Fecal metabolites (negative ion mode) in tumor-bearing mice fed high- versus low-cellulose purified diets during anti-PD-1 therapy

Female C57BL/6J mice carrying subcutaneous B16-OVA melanomas ate one of two purified diets. The diets were otherwise matched but held about 15% or about 2.5% cellulose by weight, and neither contained inulin. All mice received anti-PD-1 checkpoint antibody. Feces were collected after the sixth dose and profiled by untargeted HILIC LC-MS in negative ion mode. Cellulose is an insoluble fiber that mouse gut bacteria ferment poorly.

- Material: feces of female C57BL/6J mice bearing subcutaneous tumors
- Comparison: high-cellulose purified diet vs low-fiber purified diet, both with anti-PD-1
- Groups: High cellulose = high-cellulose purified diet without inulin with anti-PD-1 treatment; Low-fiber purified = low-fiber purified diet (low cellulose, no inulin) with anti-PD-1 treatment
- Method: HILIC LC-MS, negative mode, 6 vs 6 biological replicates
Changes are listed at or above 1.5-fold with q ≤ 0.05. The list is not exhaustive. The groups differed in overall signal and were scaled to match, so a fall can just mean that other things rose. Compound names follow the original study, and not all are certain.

Of 470 compounds compared, 50 were higher and 41 lower in “High cellulose” than in “Low-fiber purified”.

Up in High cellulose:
- Indolelactic acid; 8.8×, 6/6 agree
- PI 20:4_18:0; 8.1×, 6/6 agree
- Arabinonic acid; 6.6×, 6/6 agree
- Succinic acid; 6.3×, 6/6 agree
- Cinnamic acid; 5×, 6/6 agree
- PE 18:0/18:2; 4.7×, 6/6 agree
- 3-Ureidopropionic acid; 4.4×, 5/6 agree
- Pro-Asn; 4.3×, 6/6 agree
- Phenyllactic acid; 4.3×, 6/6 agree
- Glutamine; 4.1×, 6/6 agree
- Sepiapterin; 3.9×, 5/6 agree
- N-Acetylcitrulline; 3.8×, 6/6 agree
- N-Acetyl-2-aminoadipic acid; 3.6×, 6/6 agree
- Dihydrothymine; 3.5×, 6/6 agree
- gamma-Glutamylglycine; 3.2×, 6/6 agree
- UDP-glucosamine; 3.1×, 5/5 agree
- Hydroxyphenyllactic acid; 3.1×, 6/6 agree
- N-Acetyltryptophan; 3.1×, 6/6 agree
- Val-Gly; 3.1×, 6/6 agree
- 3-Hydroxymelatonin; 3.1×, 6/6 agree
- 4-Acetamidobutyric acid; 3×, 6/6 agree
- Kynurenic acid; 2.9×, 6/6 agree
- Glycerophosphoethanolamine; 2.8×, 6/6 agree
- 3-Hydroxypropionic acid; 2.8×, 6/6 agree
- Ribitol; 2.7×, 6/6 agree
- Galacturonic acid; 2.7×, 6/6 agree
- 2-Dehydrogluconic acid; 2.7×, 6/6 agree
- Lactic acid; 2.6×, 6/6 agree
- 5-Aminolevulinic acid; 2.6×, 6/6 agree
- N-Acetylaspartic acid; 2.6×, 6/6 agree
- Propionylglycine; 2.5×, 6/6 agree
- 4-Pyridoxic acid; 2.5×, 6/6 agree
- 3-Isopropylmalic acid; 2.5×, 6/6 agree
- FA 26:1; 2.4×, 6/6 agree
- Hydroxy-methoxycinnamic acid; 2.3×, 6/6 agree
- Ribose; 2.2×, 6/6 agree
- N-Acetylfucosamine; 2.2×, 6/6 agree
- FA 25:1; 2.1×, 6/6 agree
- Lignoceric acid; 2.1×, 6/6 agree
- S-Sulfocysteine; 2.1×, 6/6 agree
- Vanillylmandelic acid; 2×, 6/6 agree
- 3-Furoic acid; 2×, 6/6 agree
- FA 23:0; 2×, 6/6 agree
- Benzoic acid; 1.9×, 6/6 agree
- Hydroxyphenylpyruvic acid; 1.9×, 6/6 agree
- FA 21:0; 1.9×, 6/6 agree
- Cerotic acid; 1.9×, 6/6 agree
- FA 25:0; 1.8×, 6/6 agree
- N-Acetylserine; 1.8×, 6/6 agree
- Cystathionine ketimine; 1.8×, 6/6 agree

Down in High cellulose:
- N-Acetylproline; 21×, 6/6 agree
- CAR 20:0; 6×, 4/4 agree
- Phytosphingosine; 5.4×, 6/6 agree
- Thymidine; 4.2×, 6/6 agree
- Sphingosine 18:1;O2; 4×, 6/6 agree
- Raffinose; 4×, 6/6 agree
- Muramic acid; 3.8×, 6/6 agree
- Uridine; 3.5×, 6/6 agree
- Pantothenic acid; 3.4×, 6/6 agree
- 2-Aminohexadecanoic acid; 3.3×, 6/6 agree
- Pantetheine; 3.3×, 4/5 agree
- Deoxyuridine; 3.2×, 6/6 agree
- Nicotinic acid; 3.2×, 6/6 agree
- CAR 6:0;OH; 3×, 6/6 agree
- Trehalose 6-phosphate; 3×, 6/6 agree
- Arg-Thr-Arg-Asn; 2.9×, 5/6 agree
- CAR 14:1; 2.9×, 6/6 agree
- Arginine; 2.9×, 6/6 agree
- Isoglutamine; 2.8×, 6/6 agree
- Ala-Ser; 2.8×, 6/6 agree
- N-Carboxyethyl-gamma-aminobutyric acid; 2.6×, 6/6 agree
- Phenylethanolamine; 2.5×, 6/6 agree
- Phenylacetic acid; 2.4×, 6/6 agree
- N-Formylmethionine; 2.4×, 6/6 agree
- Uracil; 2.4×, 6/6 agree
- Tyrosine; 2.3×, 6/6 agree
- N-Lactoylleucine; 2.3×, 6/6 agree
- Lysine; 2.2×, 6/6 agree
- Proline; 2.2×, 6/6 agree
- Threonine; 2.1×, 6/6 agree
- Indole; 2.1×, 6/6 agree
- Tyrosol 4-sulfate; 2.1×, 6/6 agree
- 5-Methoxytryptophan; 2.1×, 6/6 agree
- N5-Methylglutamine; 2.1×, 6/6 agree
- Cytidine; 2.1×, 5/6 agree
- FA 15:0; 2.1×, 5/6 agree
- Hematoporphyrin; 2×, 6/6 agree
- gamma-Glutamyltyrosine; 2×, 6/6 agree
- Cyclic ADP-ribose; 1.9×, 6/6 agree
- Leucyl-Glycine; 1.8×, 6/6 agree
- 2-Pyridylacetic acid; 1.8×, 6/6 agree

Indolelactic, phenyllactic and hydroxyphenyllactic acids rise on the high-cellulose diet, together with succinic acid. Gut bacteria make the first three by reducing aromatic amino acids. Among the decreases are N-acetylproline, sphingoid bases such as phytosphingosine and sphingosine, and nucleosides including thymidine and uridine.